PA14_60550, Endopeptidase La, Pseudomonas aeruginosa

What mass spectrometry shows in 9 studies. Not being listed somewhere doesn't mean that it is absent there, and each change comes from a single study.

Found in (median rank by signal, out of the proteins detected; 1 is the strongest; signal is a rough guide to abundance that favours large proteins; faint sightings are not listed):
* cultured cells  no. 530 of 2500 (8 studies, middle half 490 to 600)

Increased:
* nutrient-replete growth vs 48 h nitrogen starvation — Pseudomonas aeruginosa UCBPP-PA14 cells in MOPS minimal medium — 1.8× (n=4)
* 3 h vs 1 h of growth — Pseudomonas aeruginosa PA14 liquid cultures — 1.5× (n=4)